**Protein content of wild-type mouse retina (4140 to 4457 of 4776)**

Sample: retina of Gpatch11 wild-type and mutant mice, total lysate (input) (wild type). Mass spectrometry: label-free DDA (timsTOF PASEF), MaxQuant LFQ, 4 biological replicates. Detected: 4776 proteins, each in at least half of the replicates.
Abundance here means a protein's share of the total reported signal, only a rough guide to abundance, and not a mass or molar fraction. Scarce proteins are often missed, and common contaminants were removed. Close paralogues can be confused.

gene,accession,protein,abundance (ppm),found in
Slc25a51,Q5HZI9,Mitochondrial nicotinamide adenine dinucleotide transporter SLC25A51,11,4/4
Nrl,P54846,Neural retina-specific leucine zipper protein,11,4/4
Nln,Q91YP2,"Neurolysin, mitochondrial",11,3/4
Frmd4a,Q8BIE6,FERM domain-containing protein 4A,11,4/4
Crbn,Q8C7D2,Protein cereblon,11,4/4
Dmac2l,Q9CRA7,"ATP synthase subunit s, mitochondrial",11,4/4
Fscn2,Q32M02,Fascin-2,11,3/4
Foxo3,Q9WVH4,Forkhead box protein O3,11,3/4
Ppip5k1,A2ARP1,Inositol hexakisphosphate and diphosphoinositol-pentakisphosphate kinase 1,11,3/4
Adck1,Q9D0L4,AarF domain-containing protein kinase 1,11,4/4
Pfdn1,Q9CWM4,Prefoldin subunit 1,11,4/4
Os9,Q8K2C7,Protein OS-9,11,4/4
Zdhhc5,Q8VDZ4,Palmitoyltransferase ZDHHC5,11,3/4
Ints1,Q6P4S8,Integrator complex subunit 1,11,4/4
Yme1l1,O88967,ATP-dependent zinc metalloprotease YME1L1,11,3/4
Tmed3,Q78IS1,Transmembrane emp24 domain-containing protein 3,11,4/4
Lysmd1,Q9D0E3,LysM and putative peptidoglycan-binding domain-containing protein 1,11,4/4
Mtmr1,Q9Z2C4,Phosphatidylinositol-3-phosphate phosphatase MTMR1,11,3/4
Pcdhgb1,Q4KMS2,Pcdhgb1 protein,11,4/4
Tram1,Q91V04,Translocating chain-associated membrane protein 1,11,3/4
Grm7,Q68ED2,Metabotropic glutamate receptor 7,11,4/4
Mrps7,Q80X85,Small ribosomal subunit protein uS7m,11,3/4
Odr4,Q4PJX1,Protein odr-4 homolog,11,4/4
Taf5,Q8C092,Transcription initiation factor TFIID subunit 5,11,3/4
Arfgap3,Q9D8S3,ADP-ribosylation factor GTPase-activating protein 3,10,3/4
Tmem231,Q3U284,Transmembrane protein 231,10,3/4
Uros,P51163,Uroporphyrinogen-III synthase,10,3/4
Zyx,Q62523,Zyxin,10,4/4
Phyhip,Q8K0S0,Phytanoyl-CoA hydroxylase-interacting protein,10,3/4
Klc2,O88448,Kinesin light chain 2,10,4/4
Golph3l,Q8R088,Golgi phosphoprotein 3-like,10,4/4
Omg,Q63912,Oligodendrocyte-myelin glycoprotein,10,4/4
Pnpt1,Q8K1R3,"Polyribonucleotide nucleotidyltransferase 1, mitochondrial",10,4/4
Pde4b,B1AWC8,Phosphodiesterase,10,3/4
Ptk2,P34152,Focal adhesion kinase 1,10,3/4
Tmem106b,Q80X71,Transmembrane protein 106B,10,4/4
Gpr180,Q8BPS4,Integral membrane protein GPR180,10,3/4
Ephx1,Q9D379,Epoxide hydrolase 1,10,3/4
Ankrd13a,Q80UP5,Ankyrin repeat domain-containing protein 13A,10,3/4
Elp4,Q9ER73,Elongator complex protein 4,10,4/4
Anxa4,P97429,Annexin A4,10,4/4
Aacs,Q9D2R0,Acetoacetyl-CoA synthetase,10,4/4
Lss,Q8BLN5,Lanosterol synthase,10,3/4
Pfdn6,Q03958,Prefoldin subunit 6,10,4/4
Kat7,Q5SVQ0,Histone acetyltransferase KAT7,10,3/4
Rbmx2,Q8R0F5,"RNA-binding motif protein, X-linked 2",10,4/4
Ppp1r1a,Q9ERT9,Protein phosphatase 1 regulatory subunit 1A,10,3/4
Magi3,Q9EQJ9,"Membrane-associated guanylate kinase, WW and PDZ domain-containing protein 3",10,3/4
Inpp5b,Q8K337,"Type II inositol 1,4,5-trisphosphate 5-phosphatase",10,3/4
Sdk2,Q6V4S5,Protein sidekick-2,10,4/4
Ccdc85c,E9Q6B2,Coiled-coil domain-containing protein 85C,10,4/4
Agpat4,Q8K4X7,1-acyl-sn-glycerol-3-phosphate acyltransferase delta,10,3/4
Zw10,O54692,Centromere/kinetochore protein zw10 homolog,10,3/4
Vps4b,P46467,Vacuolar protein sorting-associated protein 4B,10,3/4
Abhd11,Q8K4F5,sn-1-specific diacylglycerol lipase ABHD11,10,4/4
Hdac3,O88895,Histone deacetylase 3,10,4/4
Ift27,Q9D0P8,Intraflagellar transport protein 27 homolog,10,3/4
Pdk1,Q8BFP9,"[Pyruvate dehydrogenase (acetyl-transferring)] kinase isozyme 1, mitochondrial",10,4/4
Tcp11,Q01755,T-complex protein 11,10,3/4
Unc13b,Q9Z1N9,Protein unc-13 homolog B,10,4/4
Cep55,Q8BT07,Centrosomal protein of 55 kDa,10,2/4
Smcr8,Q3UMB5,Guanine nucleotide exchange protein SMCR8,10,2/4
Pard6b,Q9JK83,Partitioning defective 6 homolog beta,10,3/4
Ints11,Q9CWS4,Integrator complex subunit 11,10,4/4
Abcb8,Q9CXJ4,Mitochondrial potassium channel ATP-binding subunit,10,4/4
Shroom2,A2ALU4,Protein Shroom2,10,3/4
Ehmt2,Q9Z148,Histone-lysine N-methyltransferase EHMT2,10,4/4
Lrsam1,Q80ZI6,E3 ubiquitin-protein ligase LRSAM1,10,3/4
Serpinb9,O08797,Leukocyte elastase inhibitor,10,4/4
Myh3,P13541,Myosin-3,10,3/4
Csrp3,P50462,Cysteine and glycine-rich protein 3,10,3/4
Rbbp6,P97868,E3 ubiquitin-protein ligase RBBP6,10,4/4
Mrpl39,Q9JKF7,Large ribosomal subunit protein mL39,9.9,3/4
Cog5,Q8C0L8,Conserved oligomeric Golgi complex subunit 5,9.9,4/4
Commd5,Q8R395,COMM domain-containing protein 5,9.9,3/4
Sap130,Q8BIH0,Histone deacetylase complex subunit SAP130,9.9,4/4
Kcnj13,P86046,Inward rectifier potassium channel 13,9.9,3/4
Gpc1,Q9QZF2,Glypican-1,9.9,3/4
Nqo1,Q64669,NAD(P)H dehydrogenase [quinone] 1,9.9,4/4
Meis1,Q60954,Homeobox protein Meis1,9.8,4/4
Prune2,Q52KR3,Protein prune homolog 2,9.8,3/4
Spg21,Q9CQC8,Maspardin,9.8,4/4
Cdk16,Q04735,Cyclin-dependent kinase 16,9.8,3/4
Brd8,Q8R3B7,Bromodomain-containing protein 8,9.8,3/4
Kbtbd7,Q501K2,Kelch repeat and BTB (POZ) domain containing 7,9.8,3/4
2410002F23Rik,Q3TE80,RIKEN cDNA 2410002F23 gene,9.8,4/4
Gas7,Q60780,Growth arrest-specific protein 7,9.7,3/4
Zpr1,Q62384,Zinc finger protein ZPR1,9.7,3/4
Nacad,Q5SWP3,NAC-alpha domain-containing protein 1,9.7,4/4
Acbd6,Q9D061,Acyl-CoA-binding domain-containing protein 6,9.7,3/4
Mrpl47,Q8K2Y7,Large ribosomal subunit protein uL29m,9.7,4/4
Isg20l2,Q3U1G5,Interferon-stimulated 20 kDa exonuclease-like 2,9.7,3/4
Psmb8,P28063,Proteasome subunit beta type-8,9.7,4/4
Alg14,Q9D081,UDP-N-acetylglucosamine transferase subunit ALG14,9.7,3/4
Washc4,Q3UMB9,WASH complex subunit 4,9.7,4/4
Hsdl2,Q2TPA8,Hydroxysteroid dehydrogenase-like protein 2,9.7,4/4
Cog4,Q8R1U1,Conserved oligomeric Golgi complex subunit 4,9.7,3/4
Vipas39,Q8BGQ1,Spermatogenesis-defective protein 39 homolog,9.6,3/4
Lyrm4,Q8K215,LYR motif-containing protein 4,9.6,4/4
Phf3,B2RQG2,PHD finger protein 3,9.6,4/4
Sorl1,O88307,Sortilin-related receptor,9.6,3/4
Ahctf1,Q8CJF7,Protein ELYS,9.6,4/4
Cltrn,Q9ESG4,Collectrin,9.6,4/4
Cfap418,Q3UJP5,Cilia- and flagella-associated protein 418,9.6,4/4
Elmod1,Q3V1U8,ELMO domain-containing protein 1,9.5,4/4
Ints14,Q8R3P6,Integrator complex subunit 14,9.5,3/4
Dnajc3,Q91YW3,DnaJ homolog subfamily C member 3,9.5,4/4
Znf148,Q61624,Zinc finger protein 148,9.5,4/4
Abraxas2,Q3TCJ1,BRISC complex subunit Abraxas 2,9.5,3/4
Znf740,Q6NZQ6,Zinc finger protein 740,9.5,4/4
Ggct,Q9D7X8,Gamma-glutamylcyclotransferase,9.4,3/4
Zfp362,B1ASA5,Zinc finger protein 362,9.4,3/4
Rasa3,Q60790,Ras GTPase-activating protein 3,9.4,3/4
Tacc2,A0A140LIQ1,"Transforming, acidic coiled-coil containing protein 2",9.4,4/4
Zscan26,Q5RJ54,Zinc finger and SCAN domain-containing protein 26,9.4,4/4
Tyw5,A2RSX7,tRNA wybutosine-synthesizing protein 5,9.4,3/4
Sirt5,Q8K2C6,"NAD-dependent protein deacylase sirtuin-5, mitochondrial",9.4,4/4
Ctc1,Q5SUQ9,CST complex subunit CTC1,9.4,4/4
Med16,Q6PGF3,Mediator of RNA polymerase II transcription subunit 16,9.4,3/4
Mrpl37,Q921S7,Large ribosomal subunit protein mL37,9.4,3/4
Creld2,Q9CYA0,Protein disulfide isomerase Creld2,9.3,3/4
Dkk3,Q9QUN9,Dickkopf-related protein 3,9.3,4/4
Mrto4,Q9D0I8,mRNA turnover protein 4 homolog,9.3,4/4
Clcn7,O70496,H(+)/Cl(-) exchange transporter 7,9.3,4/4
Camlg,P49070,Guided entry of tail-anchored proteins factor CAMLG,9.3,3/4
Mrpl41,Q9CQN7,Large ribosomal subunit protein mL41,9.3,4/4
Grk2/Grk3,Q99MK8,Beta-adrenergic receptor kinase 1,9.3,3/4
Rps6ka4,Q9Z2B9,Ribosomal protein S6 kinase alpha-4,9.3,3/4
Gpam,Q61586,"Glycerol-3-phosphate acyltransferase 1, mitochondrial",9.3,3/4
Ubtd1/Ubtd2,Q91WB7,Ubiquitin domain-containing protein 1,9.3,4/4
Adgrl2,Q8JZZ7,Adhesion G protein-coupled receptor L2,9.3,4/4
Lactb2,Q99KR3,Endoribonuclease LACTB2,9.2,3/4
Tmem208,Q9CR96,Transmembrane protein 208,9.2,4/4
Pkn2,Q8BWW9,Serine/threonine-protein kinase N2,9.2,3/4
Cyp20a1,Q8BKE6,Cytochrome P450 20A1,9.2,3/4
Card19,Q9D1I2,Caspase recruitment domain-containing protein 19,9.2,2/4
Mvd,Q99JF5,Diphosphomevalonate decarboxylase,9.2,2/4
Rrp1,P56183,Ribosomal RNA processing protein 1 homolog A,9.2,4/4
Anapc7,Q9WVM3,Anaphase-promoting complex subunit 7,9.2,3/4
Virma,A2AIV2,Protein virilizer homolog,9.2,3/4
Map2k7,Q8CE90,Dual specificity mitogen-activated protein kinase kinase 7,9.2,3/4
Arb2a,Q3TNH5,Cotranscriptional regulator ARB2A,9.2,4/4
Gngt2,Q61017,Guanine nucleotide-binding protein G(I)/G(S)/G(O) subunit gamma-T2,9.2,3/4
Evi5l,H3BL92,Ecotropic viral integration site 5 like,9.2,4/4
Jpt1,P97825,Jupiter microtubule associated homolog 1,9.1,3/4
Hbs1l,Q69ZS7,HBS1-like protein,9.1,3/4
Arl6ip4,Q9JM93,ADP-ribosylation factor-like protein 6-interacting protein 4,9.1,3/4
Sez6l2,Q4V9Z5,Seizure 6-like protein 2,9.1,4/4
Naa35,Q6PHQ8,"N-alpha-acetyltransferase 35, NatC auxiliary subunit",9.1,3/4
Wdr35,Q8BND3,WD repeat-containing protein 35,9.1,3/4
Dpp10,Q6NXK7,Inactive dipeptidyl peptidase 10,9.1,4/4
Brcc3,P46737,Lys-63-specific deubiquitinase BRCC36,9.1,3/4
Rwdd4,Q9CPR1,RWD domain-containing protein 4,9.1,3/4
Pvr,Q91WP1,Cd155,9,3/4
Ndel1,Q9ERR1,Nuclear distribution protein nudE-like 1,9,3/4
Kdm5c/Kdm5d,P41230,Lysine-specific demethylase 5C,9,4/4
Ntng1,Q8R4G0,Netrin-G1,9,3/4
Glra3,Q91XP5,Glycine receptor subunit alpha-3,9,4/4
Ptprf,A2A8L5,Receptor-type tyrosine-protein phosphatase F,9,4/4
Tmcc3,Q8R310,Transmembrane and coiled-coil domain protein 3,9,3/4
Cdk13,Q69ZA1,Cyclin-dependent kinase 13,8.9,3/4
Abcb1a,P21447,ATP-dependent translocase ABCB1,8.9,3/4
Camsap3,Q80VC9,Calmodulin-regulated spectrin-associated protein 3,8.9,3/4
Alg11,Q3TZM9,"GDP-Man:Man(3)GlcNAc(2)-PP-Dol alpha-1,2-mannosyltransferase",8.9,3/4
Smyd5,Q3TYX3,Protein-lysine N-trimethyltransferase SMYD5,8.9,4/4
Adar,Q99MU3,Double-stranded RNA-specific adenosine deaminase,8.9,3/4
Sgpl1,Q8R0X7,Sphingosine-1-phosphate lyase 1,8.9,4/4
Nr2c2,P49117,Nuclear receptor subfamily 2 group C member 2,8.8,3/4
Senp3,Q9EP97,Sentrin-specific protease 3,8.8,4/4
Xpot,Q9CRT8,Exportin-T,8.8,3/4
Znf219,Q6IQX8,Zinc finger protein 219,8.8,2/4
Khdc4,Q3TCX3,KH homology domain-containing protein 4,8.8,4/4
Gucy2f,Q5SDA5,Retinal guanylyl cyclase 2,8.8,3/4
Tmem181a,Q3U3W2,Transmembrane protein 181A,8.7,4/4
Prpf18,Q8BM39,Pre-mRNA-splicing factor 18,8.7,3/4
Stk35,Q80ZW0,Serine/threonine-protein kinase 35,8.7,3/4
Begain,Q68EF6,Brain-enriched guanylate kinase-associated protein,8.7,3/4
B2m,P01887,Beta-2-microglobulin,8.7,3/4
Vamp8,O70404,Vesicle-associated membrane protein 8,8.7,3/4
Plch1,Q4KWH5,"1-phosphatidylinositol 4,5-bisphosphate phosphodiesterase eta-1",8.7,3/4
Cabp1,Q9JLK7,Calcium-binding protein 1,8.7,3/4
Gpr89,Q8BS95,Golgi pH regulator,8.7,4/4
Usp15,Q8R5H1,Ubiquitin carboxyl-terminal hydrolase 15,8.6,3/4
Cr1l,Q64735,Complement component receptor 1-like protein,8.6,3/4
Ralgapa1,Q6GYP7,Ral GTPase-activating protein subunit alpha-1,8.6,4/4
Nle1,Q8VEJ4,Notchless protein homolog 1,8.6,4/4
Exoc8,Q6PGF7,Exocyst complex component 8,8.6,3/4
Med1,Q925J9,Mediator of RNA polymerase II transcription subunit 1,8.6,4/4
Trip11,E9Q512,Thyroid hormone receptor interactor 11,8.6,3/4
Srbd1,Q497V5,S1 RNA-binding domain-containing protein 1,8.6,3/4
Crebbp,P45481,Histone lysine acetyltransferase CREBBP,8.5,3/4
Rfc3,Q8R323,Replication factor C subunit 3,8.5,3/4
Dpp9,Q8BVG4,Dipeptidyl peptidase 9,8.5,3/4
Abcg2,Q7TMS5,Broad substrate specificity ATP-binding cassette transporter ABCG2,8.5,3/4
Phip,Q8VDD9,PH-interacting protein,8.5,4/4
Pou2f1/Pou2f3,P25425,"POU domain, class 2, transcription factor 1",8.5,4/4
Fhit,O89106,Bis(5'-adenosyl)-triphosphatase,8.5,3/4
Zmiz2/Zmiz1,Q8CIE2,Zinc finger MIZ domain-containing protein 2,8.5,4/4
Pgs1,Q8BHF7,"CDP-diacylglycerol--glycerol-3-phosphate 3-phosphatidyltransferase, mitochondrial",8.5,4/4
Grin1,P35438,"Glutamate receptor ionotropic, NMDA 1",8.5,3/4
Plekha5,Q8CIA7,Plekha5 protein,8.5,3/4
Use1,Q9CQ56,Vesicle transport protein USE1,8.5,4/4
Tmf1,B9EKI3,TATA element modulatory factor,8.4,4/4
Rbm33,Q9CXK9,RNA-binding protein 33,8.4,4/4
Capn5,O08688,Calpain-5,8.4,2/4
Ndufaf1,Q9CWX2,"Complex I intermediate-associated protein 30, mitochondrial",8.4,4/4
Cntnap2,Q9CPW0,Contactin-associated protein-like 2,8.4,3/4
Fdx1,P46656,"Adrenodoxin, mitochondrial",8.4,4/4
Atpaf2,Q91YY4,ATP synthase mitochondrial F1 complex assembly factor 2,8.4,3/4
Gpr158,Q8C419,Metabotropic glycine receptor,8.4,3/4
Atg2b,Q80XK6,Autophagy-related protein 2 homolog B,8.4,3/4
Tagln,P37804,Transgelin,8.3,4/4
Ttc9,Q3V038,Tetratricopeptide repeat protein 9A,8.3,3/4
Pex16,Q91XC9,Peroxisomal membrane protein PEX16,8.3,3/4
Chn1,Q91V57,N-chimaerin,8.2,4/4
Phf10,Q9D8M7,PHD finger protein 10,8.2,3/4
Cab39l,Q9DB16,Calcium-binding protein 39-like,8.2,4/4
Ss18l1,Q8BW22,Calcium-responsive transactivator,8.2,3/4
Emsy,Q8BMB0,BRCA2-interacting transcriptional repressor EMSY,8.2,3/4
Fsbp,Q8BKE5,Fibrinogen silencer-binding protein,8.2,3/4
Nlk,O54949,Serine/threonine-protein kinase NLK,8.2,3/4
Brix1,Q9DCA5,Ribosome biogenesis protein BRX1 homolog,8.2,3/4
Tax1bp1,Q3UKC1,Tax1-binding protein 1 homolog,8.2,4/4
Npc1,O35604,NPC intracellular cholesterol transporter 1,8.2,4/4
Morf4l2,Q9R0Q4,Mortality factor 4-like protein 2,8.2,3/4
Nectin2,P32507,Nectin-2,8.2,3/4
Psmg2,Q9EST4,Proteasome assembly chaperone 2,8.1,3/4
Pfdn5,Q9WU28,Prefoldin subunit 5,8.1,3/4
Acsl4,Q9QUJ7,Long-chain-fatty-acid--CoA ligase 4,8.1,4/4
Wdr43,Q6ZQL4,WD repeat-containing protein 43,8.1,3/4
Sp3,O70494,Transcription factor Sp3,8.1,3/4
Bptf,E5D6T0,Bromodomain PHD finger transcription factor splice variant,8.1,4/4
Itgb8,Q0VBD0,Integrin beta-8,8.1,3/4
Eps15,P42567,Epidermal growth factor receptor substrate 15,8.1,3/4
Lca5,Q80ST9,Lebercilin,8.1,2/4
Nmnat1,Q9EPA7,Nicotinamide/nicotinic acid mononucleotide adenylyltransferase 1,8.1,3/4
Nphp4,P59240,Nephrocystin-4,8.1,3/4
Erlin1,Q91X78,Erlin-1,8.1,3/4
Zgpat,Q8VDM1,Zinc finger CCCH-type with G patch domain-containing protein,8.1,3/4
Tomm40l,Q9CZR3,Mitochondrial import receptor subunit TOM40B,8.1,4/4
Mif4gd,Q3UBZ5,MIF4G domain-containing protein,8.1,4/4
Plxna2,P70207,Plexin-A2,8,3/4
Myo1c,Q9WTI7,Unconventional myosin-Ic,8,3/4
Yif1a,Q91XB7,Protein YIF1A,8,4/4
Snap23,O09044,Synaptosomal-associated protein 23,8,3/4
Kin,Q8K339,DNA/RNA-binding protein KIN17,8,3/4
Vasp,P70460,Vasodilator-stimulated phosphoprotein,8,3/4
Baiap2,Q8BKX1,BAR/IMD domain-containing adapter protein 2,8,3/4
Dennd10,Q9D8N2,DENN domain-containing protein 10,8,3/4
Nol9,Q3TZX8,Polynucleotide 5'-hydroxyl-kinase NOL9,8,3/4
Cxxc5,Q91WA4,CXXC-type zinc finger protein 5,8,3/4
Akap9,Q70FJ1,A-kinase anchor protein 9,8,3/4
Gpc6,Q9R087,Glypican-6,7.9,4/4
Apc,Q61315,Adenomatous polyposis coli protein,7.9,3/4
Kif5a,P33175,Kinesin heavy chain isoform 5A,7.9,3/4
Lage3,Q9CR70,EKC/KEOPS complex subunit Lage3,7.9,2/4
Ndc1,Q8VCB1,Nucleoporin NDC1,7.9,4/4
Pnpla8,Q8K1N1,Calcium-independent phospholipase A2-gamma,7.9,4/4
B3glct,Q8BHT6,"Beta-1,3-glucosyltransferase",7.9,3/4
Mboat2,Q8R3I2,Membrane-bound glycerophospholipid O-acyltransferase 2,7.9,3/4
Tars2,Q3UQ84,"Threonine--tRNA ligase, mitochondrial",7.9,3/4
Parl,Q5XJY4,"Presenilin-associated rhomboid-like protein, mitochondrial",7.9,4/4
Slc6a7,Q6PGE7,Sodium-dependent proline transporter,7.8,4/4
Ccnl1,Q52KE7,Cyclin-L1,7.8,3/4
Arid4b,A2CG63,AT-rich interactive domain-containing protein 4B,7.7,4/4
Jak1,P52332,Tyrosine-protein kinase JAK1,7.7,3/4
Rabl3,Q9D4V7,Rab-like protein 3,7.7,4/4
Trub1,Q8C0D0,Pseudouridylate synthase TRUB1,7.7,4/4
Atg12,Q9CQY1,Ubiquitin-like protein ATG12,7.7,3/4
Phaf1,Q922R1,Phagosome assembly factor 1,7.7,3/4
Tmem222,Q8BVA2,Transmembrane protein 222,7.6,3/4
Apbb1,Q9QXJ1,Amyloid beta precursor protein binding family B member 1,7.6,3/4
Anapc4,Q91W96,Anaphase-promoting complex subunit 4,7.6,3/4
Ppp6r1,Q7TSI3,Serine/threonine-protein phosphatase 6 regulatory subunit 1,7.6,3/4
Plcl1,Q3USB7,Inactive phospholipase C-like protein 1,7.6,4/4
Gigyf2,Q6Y7W8,GRB10-interacting GYF protein 2,7.6,3/4
Phf6,Q9D4J7,PHD finger protein 6,7.6,3/4
Gopc,Q8BH60,Golgi-associated PDZ and coiled-coil motif-containing protein,7.5,3/4
Ptpn9,O35239,Tyrosine-protein phosphatase non-receptor type 9,7.5,4/4
Ggt1,Q60928,Glutathione hydrolase 1 proenzyme,7.5,3/4
Pias4,Q9JM05,E3 SUMO-protein ligase PIAS4,7.5,3/4
Tbc1d15,Q9CXF4,TBC1 domain family member 15,7.5,3/4
Fam210b,Q9D8B6,"Protein FAM210B, mitochondrial",7.5,4/4
Spock2,Q9ER58,Testican-2,7.5,3/4
Scaf1,Q5U4C3,"Splicing factor, arginine/serine-rich 19",7.5,3/4
Fga,E9PV24,Fibrinogen alpha chain,7.4,4/4
Wdr70,Q3TWF6,WD repeat-containing protein 70,7.4,4/4
Mrpl58,Q8R035,Large ribosomal subunit protein mL62,7.4,3/4
Gpx7,Q99LJ6,Glutathione peroxidase 7,7.4,3/4
Ehmt1,Q5DW34,Histone-lysine N-methyltransferase EHMT1,7.4,3/4
Tspan9,Q8BJU2,Tetraspanin-9,7.4,3/4
Dnajb14,Q149L6,DnaJ homolog subfamily B member 14,7.4,4/4
Ctdspl2,Q8BG15,CTD small phosphatase-like protein 2,7.4,3/4
Cdk19/Cdk8,Q8BWD8,Cyclin-dependent kinase 19,7.4,4/4
F8a1,Q00558,40-kDa huntingtin-associated protein,7.4,4/4
Rhog,P84096,Rho-related GTP-binding protein RhoG,7.3,3/4
Slu7,Q8BHJ9,Pre-mRNA-splicing factor SLU7,7.3,3/4
Znf768,Q8R0T2,Zinc finger protein 768,7.3,4/4
Sh3bp5l,Q99LH9,SH3 domain-binding protein 5-like,7.3,3/4
Mipep,A6H611,Mitochondrial intermediate peptidase,7.3,3/4
Zmym4,A2A791,Zinc finger MYM-type protein 4,7.3,3/4
Dnajc2,P54103,DnaJ homolog subfamily C member 2,7.3,3/4
Adgrb3,Q80ZF8,Adhesion G protein-coupled receptor B3,7.3,3/4
Rnaseh2b,Q80ZV0,Ribonuclease H2 subunit B,7.3,3/4
Flrt3,Q8BGT1,Leucine-rich repeat transmembrane protein FLRT3,7.3,3/4
Tgfb2,P27090,Transforming growth factor beta-2 proprotein,7.2,3/4
Crybb1,Q9WVJ5,Beta-crystallin B1,7.2,4/4
Anapc1,P53995,Anaphase-promoting complex subunit 1,7.2,3/4
Nrxn1,Q9CS84,Neurexin-1,7.2,3/4
Rbm6,O88720,RNA binding protein,7.1,3/4
Pdzd8,B9EJ80,PDZ domain-containing protein 8,7.1,3/4
Map4k3,Q99JP0,Mitogen-activated protein kinase kinase kinase kinase 3,7.1,3/4
Elf2,Q9JHC9,ETS-related transcription factor Elf-2,7.1,3/4
Khdrbs2,Q9WU01,"KH domain-containing, RNA-binding, signal transduction-associated protein 2",7.1,3/4
Tmem214,Q8BM55,Transmembrane protein 214,7.1,3/4
Rrp9,Q91WM3,U3 small nucleolar RNA-interacting protein 2,7.1,3/4
Itfg2,Q91WI7,KICSTOR complex protein ITFG2,7.1,3/4
Arf2,Q8BSL7,ADP-ribosylation factor 2,7.1,4/4